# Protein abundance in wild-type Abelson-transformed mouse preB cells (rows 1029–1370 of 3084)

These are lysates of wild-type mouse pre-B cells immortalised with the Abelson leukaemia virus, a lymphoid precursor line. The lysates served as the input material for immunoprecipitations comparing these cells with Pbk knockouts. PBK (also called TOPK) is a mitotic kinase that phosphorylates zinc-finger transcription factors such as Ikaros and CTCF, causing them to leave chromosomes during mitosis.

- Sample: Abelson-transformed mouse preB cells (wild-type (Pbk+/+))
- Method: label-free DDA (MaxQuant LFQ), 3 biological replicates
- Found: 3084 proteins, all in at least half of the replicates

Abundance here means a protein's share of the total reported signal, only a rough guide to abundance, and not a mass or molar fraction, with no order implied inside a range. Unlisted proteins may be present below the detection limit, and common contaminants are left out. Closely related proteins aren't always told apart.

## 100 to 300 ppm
- Acss1, Acetyl-coenzyme A synthetase 2-like, mitochondrial
- Bub1b, Mitotic checkpoint serine/threonine-protein kinase BUB1 beta
- Cd79a, B-cell antigen receptor complex-associated protein alpha chain
- Cops3, COP9 signalosome complex subunit 3
- Hspbp1, Hsp70-binding protein 1
- Irag2, Inositol 1,4,5-triphosphate receptor associated 2
- Pnp2, Purine nucleoside phosphorylase
- Qdpr, Dihydropteridine reductase
- Rtn4, Reticulon-4
- Stag2, Cohesin subunit SA-2
- Stoml2, Stomatin-like protein 2, mitochondrial
- Tomm22, Mitochondrial import receptor subunit TOM22 homolog
- Vps35, Vacuolar protein sorting-associated protein 35
- Wbp11, WW domain-binding protein 11
- Zc3h15, Zinc finger CCCH domain-containing protein 15

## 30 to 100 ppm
- Acaa1a/Acaa1b, 3-ketoacyl-CoA thiolase A, peroxisomal
- Acad9, Complex I assembly factor ACAD9, mitochondrial
- Acadm, Medium-chain specific acyl-CoA dehydrogenase, mitochondrial
- Acads, Short-chain specific acyl-CoA dehydrogenase, mitochondrial
- Acadvl, Very long-chain specific acyl-CoA dehydrogenase, mitochondrial
- Acap1, Arf-GAP with coiled-coil, ANK repeat and PH domain-containing protein 1
- Acat2, Acetyl-CoA acetyltransferase, cytosolic
- Acot7, Cytosolic acyl coenzyme A thioester hydrolase
- Acp1, Low molecular weight phosphotyrosine protein phosphatase
- Acsf2, Medium-chain acyl-CoA ligase ACSF2, mitochondrial
- Adk, Adenosine kinase
- Adrm1, Proteasomal ubiquitin receptor ADRM1
- Aifm1, Apoptosis-inducing factor 1, mitochondrial
- Aimp2, Aminoacyl tRNA synthase complex-interacting multifunctional protein 2
- Aip, AH receptor-interacting protein
- Akap8, A-kinase anchor protein 8
- Anxa7, Annexin A7
- Ap1b1, AP-1 complex subunit beta-1
- Apeh, Acylamino-acid-releasing enzyme
- Aprt, Adenine phosphoribosyltransferase
- Arf6, ADP-ribosylation factor 6
- Arhgap1, Rho GTPase-activating protein 1
- Arhgap17, Rho GTPase-activating protein 17
- Arpc3, Actin-related protein 2/3 complex subunit 3
- Arpc5l, Actin-related protein 2/3 complex subunit 5-like protein
- Atl3, Atlastin-3
- Atp1b3, Sodium/potassium-transporting ATPase subunit beta-3
- Atp5mf, ATP synthase F(0) complex subunit f, mitochondrial
- Atp6v1b2, V-type proton ATPase subunit B, brain isoform
- Atp6v1e1, V-type proton ATPase subunit E 1
- Aurkb, Aurora kinase B
- Baz1a, Bromodomain adjacent to zinc finger domain protein 1A
- Bid, BH3-interacting domain death agonist
- Bola2, BolA-like protein 2
- Bop1, Ribosome biogenesis protein BOP1
- Btf3l4, Transcription factor BTF3 homolog 4
- Btk, Tyrosine-protein kinase BTK
- Bud31, Protein BUD31 homolog
- Calu, Calumenin
- Casp8, Caspase-8
- Cbx1, Chromobox protein homolog 1
- Ccnb1, G2/mitotic-specific cyclin-B1
- Cdca8, Borealin
- Celf1, CUGBP Elav-like family member 1
- Clns1a, Methylosome subunit pICln
- Cnpy2, Protein canopy homolog 2
- Cops6, COP9 signalosome complex subunit 6
- Cops8, COP9 signalosome complex subunit 8
- Coro1b, Coronin-1B
- Coro1c, Coronin-1C
- Cox5a, Cytochrome c oxidase subunit 5A, mitochondrial
- Cpne1, Copine-1
- Cpsf2, Cleavage and polyadenylation specificity factor subunit 2
- Crip2, Cysteine-rich protein 2
- Crkl, Crk-like protein
- Crlf3, Cytokine receptor-like factor 3
- Crocc, Rootletin
- Csnk2a2, Casein kinase II subunit alpha'
- Ctbp1, C-terminal-binding protein 1
- Ctcf, Transcriptional repressor CTCF
- Cth, Cystathionine gamma-lyase
- Ctsc, Dipeptidyl peptidase 1
- Ctsd, Cathepsin D
- Cyb5a, Cytochrome b5
- Ddi2, Protein DDI1 homolog 2
- Ddx23, Probable ATP-dependent RNA helicase DDX23
- Ddx27, Probable ATP-dependent RNA helicase DDX27
- Dlat, Dihydrolipoyllysine-residue acetyltransferase component of pyruvate dehydrogenase complex, mitochondrial
- Dnm1l, Dynamin-1-like protein
- Dnm2, Dynamin-2
- Dok3, Docking protein 3
- Dpf2, Zinc finger protein ubi-d4
- Dpp4, Dipeptidyl peptidase 4
- Drg2, Developmentally-regulated GTP-binding protein 2
- Dync1li1, Cytoplasmic dynein 1 light intermediate chain 1
- Ebna1bp2, Probable rRNA-processing protein EBP2
- Edc4, Enhancer of mRNA-decapping protein 4
- Eef1e1, Eukaryotic translation elongation factor 1 epsilon-1
- Eefsec, Selenocysteine-specific elongation factor
- Eif2b3, Translation initiation factor eIF2B subunit gamma
- Elac2, Zinc phosphodiesterase ELAC protein 2
- Elp3, Elongator complex protein 3
- Emd, Emerin
- Eml4, Echinoderm microtubule-associated protein-like 4
- Ero1a, ERO1-like protein alpha
- Exosc6, Exosome complex component MTR3
- Ezh2, Histone-lysine N-methyltransferase EZH2
- Faf1, FAS-associated factor 1
- Fip1l1, Pre-mRNA 3'-end-processing factor FIP1
- Fkbp1a, Peptidyl-prolyl cis-trans isomerase FKBP1A
- Fkbp2, Peptidyl-prolyl cis-trans isomerase FKBP2
- Fnbp1, Formin-binding protein 1
- Foxp1, Forkhead box protein P1
- Ftsj3, pre-rRNA 2'-O-ribose RNA methyltransferase FTSJ3
- Gatad2b, Transcriptional repressor p66-beta
- Gclc, Glutamate--cysteine ligase catalytic subunit
- Gemin5, Gem-associated protein 5
- Gfus, GDP-L-fucose synthase
- Glyr1, Cytokine-like nuclear factor N-PAC
- Gmds, GDP-mannose 4,6 dehydratase
- Gmfb, Glia maturation factor beta
- Gnb1, Guanine nucleotide-binding protein G(I)/G(S)/G(T) subunit beta-1
- Gpd2, Glycerol-3-phosphate dehydrogenase, mitochondrial
- Gps1, COP9 signalosome complex subunit 1
- Gpx1, Glutathione peroxidase 1
- Grb2, Growth factor receptor-bound protein 2
- Gtf2b, Transcription initiation factor IIB
- Gtpbp1, GTP-binding protein 1
- H2-L, H-2 class I histocompatibility antigen, L-D alpha chain
- Hddc2, 5'-deoxynucleotidase HDDC2
- Hmmr, Hyaluronan mediated motility receptor
- Hnrnph2, Heterogeneous nuclear ribonucleoprotein H2
- Hnrnph3, Heterogeneous nuclear ribonucleoprotein H3
- Hp1bp3, Heterochromatin protein 1-binding protein 3
- Huwe1, E3 ubiquitin-protein ligase HUWE1
- Igll1, Immunoglobulin lambda-like polypeptide 1
- Ik, Protein Red
- Il16, Pro-interleukin-16
- Impa1, Inositol monophosphatase 1
- Incenp, Inner centromere protein
- Iqgap2, Ras GTPase-activating-like protein IQGAP2
- Kif15, Kinesin-like protein KIF15
- Kif20a, Kinesin-like protein KIF20A
- Kif22, Kinesin-like protein KIF22
- Kif2c, Kinesin-like protein KIF2C
- Kifc1, Kinesin-like protein KIFC1
- Kpna1, Importin subunit alpha-5
- Kpna3, Importin subunit alpha-4
- Larp4, La-related protein 4
- Larp7, La-related protein 7
- Lasp1, LIM and SH3 domain protein 1
- Letm1, Mitochondrial proton/calcium exchanger protein
- Lman1, Protein ERGIC-53
- Lmnb2, Lamin-B2
- Lnpep, Leucyl-cystinyl aminopeptidase
- Lrch4, Leucine-rich repeat and calponin homology domain-containing protein 4
- Lrrfip1, Leucine-rich repeat flightless-interacting protein 1
- Lsm14a, Protein LSM14 homolog A
- Lsm8, U6 snRNA-associated Sm-like protein LSm8
- Marcksl1, MARCKS-related protein
- Mbd3, Methyl-CpG-binding domain protein 3
- Mcmbp, Mini-chromosome maintenance complex-binding protein
- Mdn1, Midasin
- Metap1, Methionine aminopeptidase 1
- Mfap1b/Mfap1a, Microfibrillar-associated protein 1B
- Mical1, [F-actin]-monooxygenase MICAL1
- Mlec, Malectin
- Mob1a/Mob1b, MOB kinase activator 1A
- Mpp1, 55 kDa erythrocyte membrane protein
- Mtco2, Cytochrome c oxidase subunit 2
- Mycbp, c-Myc-binding protein
- Myo1g, Unconventional myosin-Ig
- Naa50, N-alpha-acetyltransferase 50
- Ndufa10, NADH dehydrogenase [ubiquinone] 1 alpha subcomplex subunit 10, mitochondrial
- Ndufb10, NADH dehydrogenase [ubiquinone] 1 beta subcomplex subunit 10
- Ndufs2, NADH dehydrogenase [ubiquinone] iron-sulfur protein 2, mitochondrial
- Nedd4, E3 ubiquitin-protein ligase NEDD4
- Nob1, RNA-binding protein NOB1
- Nol6, Nucleolar protein 6
- Nop14, Nucleolar protein 14
- Nop16, Nucleolar protein 16
- Npepps, Puromycin-sensitive aminopeptidase
- Nploc4, Nuclear protein localization protein 4 homolog
- Npm3, Nucleoplasmin-3
- Nsf, Vesicle-fusing ATPase
- Nt5c, 5'(3')-deoxyribonucleotidase, cytosolic type
- Nudcd1, NudC domain-containing protein 1
- Nufip2, FMR1-interacting protein NUFIP2
- Nup160, Nuclear pore complex protein Nup160
- Nup54, Nuclear pore complex protein Nup54
- Nusap1, Nucleolar and spindle-associated protein 1
- Nutf2, Nuclear transport factor 2
- Nvl, Nuclear valosin-containing protein-like
- Ogt, UDP-N-acetylglucosamine--peptide N-acetylglucosaminyltransferase 110 kDa subunit
- Orc1, Origin recognition complex subunit 1
- Oxsr1, Serine/threonine-protein kinase OSR1
- Pacsin2, Protein kinase C and casein kinase substrate in neurons protein 2
- Parvg, Gamma-parvin
- Pbdc1, Protein PBDC1
- Pbk, Lymphokine-activated killer T-cell-originated protein kinase
- Pcmt1, Protein-L-isoaspartate(D-aspartate) O-methyltransferase
- Pdcd10, Programmed cell death protein 10
- Pdcd11, Protein RRP5 homolog
- Pdcd2, Programmed cell death protein 2
- Pdcd6ip, Programmed cell death 6-interacting protein
- Pde12, 2',5'-phosphodiesterase 12
- Pfdn2, Prefoldin subunit 2
- Pfkp, ATP-dependent 6-phosphofructokinase, platelet type
- Pfn2, Profilin-2
- Pgam5, Serine/threonine-protein phosphatase PGAM5, mitochondrial
- Pgm1, Phosphoglucomutase-1
- Picalm, Phosphatidylinositol-binding clathrin assembly protein
- Pin1, Peptidyl-prolyl cis-trans isomerase NIMA-interacting 1
- Pitpnb, Phosphatidylinositol transfer protein beta isoform
- Pitrm1, Presequence protease, mitochondrial
- Pmpcb, Mitochondrial-processing peptidase subunit beta
- Pola1, DNA polymerase alpha catalytic subunit
- Polr2c, DNA-directed RNA polymerase II subunit RPB3
- Polr2h, DNA-directed RNA polymerases I, II, and III subunit RPABC3
- Pop1, Processing of 1, ribonuclease P/MRP family, (S. cerevisiae)
- Ppih, Peptidyl-prolyl cis-trans isomerase H
- Ppil1, Peptidyl-prolyl cis-trans isomerase-like 1
- Ppp1r7, Protein phosphatase 1 regulatory subunit 7
- Ppp1r8, Nuclear inhibitor of protein phosphatase 1
- Ppp2r1b, Serine/threonine-protein phosphatase 2A 65 kDa regulatory subunit A beta isoform
- Ppp2r2a, Serine/threonine-protein phosphatase 2A 55 kDa regulatory subunit B alpha isoform
- Ppp2r5d, Serine/threonine-protein phosphatase 2A 56 kDa regulatory subunit
- Ppp4r2, Serine/threonine-protein phosphatase 4 regulatory subunit 2
- Ppp5c, Serine/threonine-protein phosphatase 5
- Ppp6r1, Serine/threonine-protein phosphatase 6 regulatory subunit 1
- Ppp6r3, Serine/threonine-protein phosphatase 6 regulatory subunit 3
- Prpf31, U4/U6 small nuclear ribonucleoprotein Prp31
- Prpf4, U4/U6 small nuclear ribonucleoprotein Prp4
- Prps2, Ribose-phosphate pyrophosphokinase 2
- Prrc2a, Protein PRRC2A
- Psap, Prosaposin
- Psmb5, Proteasome subunit beta type-5
- Psmf1, Proteasome inhibitor PI31 subunit
- Ptcd3, Small ribosomal subunit protein mS39
- Pum1, Pumilio homolog 1
- Pym1, Partner of Y14 and mago
- Rab10, Ras-related protein Rab-10
- Rab2a, Ras-related protein Rab-2A
- Rab8a, Ras-related protein Rab-8A
- Rae1, mRNA export factor
- Ranbp3, Ran-binding protein 3
- Rap1gds1, Rap1 GTPase-GDP dissociation stimulator 1
- Rasa3, Ras GTPase-activating protein 3
- Rasgrp2, RAS guanyl-releasing protein 2
- Rcor1, REST corepressor 1
- Rcsd1, CapZ-interacting protein
- Rfc2, Replication factor C subunit 2
- Rfc3, Replication factor C subunit 3
- Rfc5, Replication factor C subunit 5
- Rhog, Rho-related GTP-binding protein RhoG
- Ric8a, Chaperone Ric-8A
- Rprd1b, Regulation of nuclear pre-mRNA domain-containing protein 1B
- Rps29, Small ribosomal subunit protein uS14
- Rps6ka3, Ribosomal protein S6 kinase alpha-3
- Rragc, Ras-related GTP-binding protein C
- Rrbp1, Ribosome-binding protein 1
- Rrp1, Ribosomal RNA processing protein 1 homolog A
- Rrp1b, Ribosomal RNA processing protein 1 homolog B
- Rrs1, Ribosome biogenesis regulatory protein homolog
- Sap18, Histone deacetylase complex subunit SAP18
- Sar1b, Small COPII coat GTPase SAR1B
- Sart3, Spliceosome associated factor 3, U4/U6 recycling protein
- Sash3, SAM and SH3 domain-containing protein 3
- Sbds, Ribosome maturation protein SBDS
- Sec13, Protein SEC13 homolog
- Sec22b, Vesicle-trafficking protein SEC22b
- Sec61a1, Protein transport protein Sec61 subunit alpha isoform 1
- Sec63, Translocation protein SEC63 homolog
- Seh1l, Nucleoporin SEH1
- Septin1, Septin-1
- Serpinb1a, Leukocyte elastase inhibitor A
- Sf3b4, Splicing factor 3B subunit 4
- Sf3b5, Splicing factor 3B subunit 5
- Sh3kbp1, SH3 domain-containing kinase-binding protein 1
- Sin3a, Paired amphipathic helix protein Sin3a
- Skic8, Superkiller complex protein 8
- Slc25a1, Tricarboxylate transport protein, mitochondrial
- Slc38a2, Sodium-coupled neutral amino acid symporter 2
- Smarcb1, SWI/SNF-related matrix-associated actin-dependent regulator of chromatin subfamily B member 1
- Smarcc2, SWI/SNF complex subunit SMARCC2
- Smarce1, SWI/SNF-related matrix-associated actin-dependent regulator of chromatin subfamily E member 1
- Smndc1, Survival of motor neuron-related-splicing factor 30
- Snx6, Sorting nexin-6
- Sp110, Sp110 nuclear body protein
- Spcs2, Signal peptidase complex subunit 2
- Srek1, Splicing regulatory glutamine/lysine-rich protein 1
- Sri, Sorcin
- Srp54, Signal recognition particle subunit SRP54
- Srpk1, SRSF protein kinase 1
- Srprb, Signal recognition particle receptor subunit beta
- Srrm1, Serine/arginine repetitive matrix protein 1
- Ssr4, Translocon-associated protein subunit delta
- Sting1, Stimulator of interferon genes protein
- Strbp, Spermatid perinuclear RNA-binding protein
- Sucla2, Succinate--CoA ligase [ADP-forming] subunit beta, mitochondrial
- Suclg1, Succinate--CoA ligase [ADP/GDP-forming] subunit alpha, mitochondrial
- Sun2, SUN domain-containing protein 2
- Supt6h, Transcription elongation factor SPT6
- Suz12, Polycomb protein Suz12
- Sympk, Symplekin
- Tbc1d13, TBC1 domain family member 13
- Tbc1d15, TBC1 domain family member 15
- Tbcd, Tubulin-specific chaperone D
- Tbl3, Transducin beta-like protein 3
- Tecr, Very-long-chain enoyl-CoA reductase
- Thumpd1, THUMP domain-containing protein 1
- Tia1, Cytotoxic granule associated RNA binding protein TIA1
- Timm44, Mitochondrial import inner membrane translocase subunit TIM44
- Tmed2, Transmembrane emp24 domain-containing protein 2
- Tmed9, Transmembrane emp24 domain-containing protein 9
- Tmem119, Transmembrane protein 119
- Tmod3, Tropomodulin-3
- Tpd52l2, Tumor protein D54
- Trip12, E3 ubiquitin-protein ligase TRIP12
- Trip13, Pachytene checkpoint protein 2 homolog
- Trnt1, CCA tRNA nucleotidyltransferase 1, mitochondrial
- Tsr1, Pre-rRNA-processing protein TSR1 homolog
- Txndc17, Thioredoxin domain-containing protein 17
- Txnrd3, Thioredoxin reductase 3
- Ubap2, Ubiquitin-associated protein 2
- Ube2o, (E3-independent) E2 ubiquitin-conjugating enzyme UBE2O
- Ube4b, Ubiquitin conjugation factor E4 B
- Ubr4, E3 ubiquitin-protein ligase UBR4
- Ubxn1, UBX domain-containing protein 1
- Uchl1, Ubiquitin carboxyl-terminal hydrolase isozyme L1
- Uqcrh, Cytochrome b-c1 complex subunit 6, mitochondrial
- Usp10, Ubiquitin carboxyl-terminal hydrolase 10
- Usp15, Ubiquitin carboxyl-terminal hydrolase 15
- Usp9x, Ubiquitin carboxyl-terminal hydrolase 9X
- Utp14a, U3 small nucleolar RNA-associated protein 14 homolog A
- Utp20, Small subunit processome component 20 homolog
- Was, Actin nucleation-promoting factor WAS
- Wdhd1, WD repeat and HMG-box DNA-binding protein 1
- Wdr43, WD repeat-containing protein 43
- Xpo5, Exportin-5
- Xrcc6, X-ray repair cross-complementing protein 6
- Ykt6, Synaptobrevin homolog YKT6
- Yme1l1, ATP-dependent zinc metalloprotease YME1L1
- Zc3h11a, Zinc finger CCCH domain-containing protein 11A
- Zfr, Zinc finger RNA-binding protein
- Znrd2, Protein ZNRD2
- Zpr1, Zinc finger protein ZPR1